# PWWP domain-containing DNA repair factor 3A (PWWP3A), Homo sapiens

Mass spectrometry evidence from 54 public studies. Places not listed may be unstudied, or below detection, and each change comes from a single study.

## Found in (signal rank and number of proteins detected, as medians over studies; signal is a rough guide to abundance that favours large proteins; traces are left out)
  blastocyst  #430 of 5800 (1 study)
  D283 Med cells  #3200 of 9600 (1 study)
  iPSC-derived midbrain progenitor cells  #3500 of 6700 (1 study)
  Jurkat cells  #3800 of 7700 (1 study)
  neurons  #3300 of 5800 (1 study)
  KCNR cells  #4400 of 8700 (1 study)
  Mast97 cells  #4400 of 8700 (1 study)
  double-positive cells  #3600 of 5800 (1 study)
  OCI-Ly1 cells  #4200 of 7900 (1 study)
  iPSC-derived neural cells  #4400 of 8300 (1 study)
  neural progenitor cells  #3700 of 5700 (1 study)
  iPSC-derived neuronal cells  #4300 of 7600 (1 study)
  SH-SY5Y cells  #4800 of 8700 (1 study)
  iPSC-derived cardiomyocytes  #5500 of 11000 (1 study)
  MAST109 cells  #4900 of 8700 (1 study)
  induced neurons  #4700 of 7800 (2 studies, 3400 to 6000)
  CD4+ T cells  #4700 of 7700 (1 study)
  cancer cell lines  #4700 of 7300 (1 study)
  Huh7 cells (Homo sapiens with Severe acute respiratory syndrome coronavirus 2)  #5000 of 7600 (1 study)
  SK-N-BE(2) cells  #5000 of 7600 (1 study)
  RC-K8 cells  #5100 of 7800 (1 study)
  MV4-11 cells  #5000 of 7400 (1 study)
  DAOY cells  #4900 of 7000 (1 study)
  293T cells  #5100 of 7600 (1 study)
  JJN-3 cells  #5400 of 8400 (1 study)
  NCI-H929 cells  #5500 of 8500 (1 study)
  HEK293 cells  #5700 of 9000 (2 studies, 4700 to 6600)
  293T cells (Homo sapiens with Severe acute respiratory syndrome coronavirus 2)  #5200 of 7600 (1 study)
  Merkel cell carcinoma xenograft tumor (Homo sapiens with Mus musculus)  #6200 of 11000 (1 study)
  iPSC-derived dopaminergic neurons  #5700 of 8800 (1 study)
  HCT116 cells  #5700 of 8700 (3 studies, 5600 to 6600)
  mobilized peripheral blood CD34+ cells  #5700 of 8300 (1 study)
  Huh7 cells  #6100 of 9200 (2 studies, 4900 to 7200)
  embryonic stem cells  #6000 of 9000 (1 study)
  LS180 cells  #6700 of 11000 (1 study)
  MDA-MB-468 cells  #6900 of 11000 (1 study)
  embryoid bodies  #6600 of 9500 (1 study)

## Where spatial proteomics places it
  nucleus  iNeurons

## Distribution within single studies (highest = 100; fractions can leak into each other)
  CAL-51 cells 100, BT-20 cells 82, HCC1143 cells 82, MDA-MB-157 cells 73, down to SUM149PT cells 56
  fractions of neural stem cells: nucleus 100, whole 40, cytosol 15

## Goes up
  primary B cells isolated from human peripheral blood and cultured | EBV infection (2 days) vs uninfected | 2.2x (n=3)
  human neural stem cells differentiated in culture for 14 days vs human neural stem cells in culture | 14 days of differentiation (PBS) vs undifferentiated | 1.5x (n=3)
  embryoid bodies differentiated from human H9 embryonic stem cells vs human H9 embryonic stem cells | embryoid body differentiation vs undifferentiated stem cells | 1.3x (n=3)
  human HEK293T cells | chronic heat stress 39 °C for 1 day vs 37 °C, wild type | 2x (n=3)
  human HEK293T cells | chronic heat stress 39 °C for 4 days vs 37 °C, wild type | 1.8x (n=3)
  human HEK293T cells | MG132 vs DMSO in complete medium | 1.6x (n=4)
  human hiPSC-derived Ngn2-induced neurons vs human hiPSCs | Ngn2-induced neurons (18 days) vs hiPSCs | 4.8x (n=2)
  human iPSC-derived cells carrying doxycycline-inducible NGN2, cultured feeder-free | day 7 of neuronal induction vs undifferentiated iPSCs | 2.1x (n=3)
  human iPSC-derived cells carrying doxycycline-inducible NGN2, cultured feeder-free | day 14 of neuronal induction vs undifferentiated iPSCs | 2.1x (n=3)
  human induced pluripotent stem cells differentiated into keratinocytes in culture | passage 0 vs day 17 of differentiation | 2.7x (n=5)
  human KOLF2.1J iPSCs differentiated into neurons in culture | day 3 of neuronal differentiation vs undifferentiated iPSCs | 1.7x (n=5)
  human KOLF2.1J iPSCs differentiated into neurons in culture | day 7 of neuronal differentiation vs undifferentiated iPSCs | 1.8x (n=5)
  human NGN3-inducible iPSC-derived neurons (NGN3m line) differentiated in culture | day 5 vs day 0 of doxycycline-induced NGN3 differentiation | 2.7x (n=3)
  human NGN3-inducible iPSC-derived neurons (NGN3m line) differentiated in culture | day 5 vs day 3 of doxycycline-induced NGN3 differentiation | 2.6x (n=3)
  human KM-12 colorectal cancer cells | 100 nM CG-428 (2 h) vs DMSO | 1.7x (n=3)
  human SH-SY5Y neuroblastoma cells | differentiated vs undifferentiated, wild type | 3x (n=3)

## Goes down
  human HCT116 cells with auxin-inducible degron-tagged UPF1 | auxin-induced UPF1 depletion (24 h) vs DMSO | 1.6x (n=4)
  human HEK293 cells | ATP5F1B knockout vs wild type | 1.5x (n=3)
  human HEK293 wild-type cells | hypoxia (1% O2, 1 week) vs normoxia (21% O2) | 3.2x (n=3)
  human HEK293T cells | chronic heat stress 39 °C for 1 day vs 37 °C, Hsp90α knockout | 1.5x (n=3)
  human HEK293T cells | chronic heat stress 39 °C for 1 day vs 37 °C, Hsp90β knockout | 1.7x (n=3)
  human HMC3 microglial cells | narciclasine (24 h) vs DMSO | 2.7x (n=3)
  human HT29 colorectal cancer cells | PHD2 and GSTP1 double knockout vs control | 1.6x (n=3)
  proliferative early-passage human IMR90 lung fibroblasts | DMAG-17 (3 days) vs untreated | 2x (n=3)
  human IMR90 lung fibroblasts | replicative senescence vs proliferative cells | 2.5x (n=4)
  human induced pluripotent stem cells differentiated into keratinocytes in culture | day 17 of differentiation vs day 0 | 6.5x (n=5)
  lysosomes isolated by Lyso-IP from human K562 CRISPRi cells (total lysosomal extract) | ATP6V1E1 knockdown vs non-targeting control | 1.4x (n=3)
  human MM.1S multiple myeloma cells | palbociclib (24 h) vs DMSO | 1.5x (n=2)
  human MM.1S multiple myeloma cells | YKL-06-102 (24 h) vs DMSO | 1.4x (n=2)
  human MM.1S multiple myeloma cells | E14 (1 µM, 18 h) vs DMSO | 5x (n=4)
  human PaTu-8988T pancreatic cancer cells | 5 uM brequinar (24 h) vs DMSO | 1.4x (n=3)
  human SH-SY5Y neuroblastoma cells | differentiation for 10 days vs undifferentiated, wild type | 1.9x (n=3)
  human SK-N-BE2 neuroblastoma cells | VZV infection (48 h) vs uninfected | 1.5x (n=12)
  human SW1222 colorectal cancer cells | hypoxia vs normoxia, both at pH 6.4 | 3.1x (n=3)
  human SW1222 colorectal cancer cells | acidic pH 6.4 vs pH 7.4, both in hypoxia | 2.2x (n=3)

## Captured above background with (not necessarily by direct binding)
  streptavidin pull-downs of biotinylated proteins from human HEK293T cells expressing miniTurbo fusions | MAFG miniTurbo pull-down (DMSO) vs NLS-miniTurbo control | quantified only in MAFG DMSO (n=2)
  ChIP pull-downs of crosslinked chromatin from human Jurkat cells | MYB ChIP vs IgG ChIP, both dTAG-treated | quantified only in dTAG MYB (n=4)

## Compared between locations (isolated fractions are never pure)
  laser-microdissected epithelial cells from human fallopian tube lesions and high-grade serous carcinoma | FOXJ1-positive vs FOXJ1-negative epithelium | 2.1x higher (n=25)
  human neural stem cells | nucleus vs whole cell input | 2.6x higher (n=4)
  human neural stem cells | nucleus vs cytosol | 6.8x higher (n=4)

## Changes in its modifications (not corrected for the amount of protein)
  S326 phosphorylation (Q2TAK8): human BT-474 cells | 10% serum (10 min) vs untreated | 1.6x higher (n=4)
  S326 phosphorylation (Q2TAK8): human cardiac myocytes (HCM) in culture | 10% serum (10 min) vs untreated | 2.2x higher (n=4)
  S540 phosphorylation (Q2TAK8): human BT-474 cells | 10% serum (10 min) vs untreated | 1.8x lower (n=4)
  S540 phosphorylation (Q2TAK8): human ML-1 cells | 10% serum (10 min) vs untreated | 2x lower (n=4)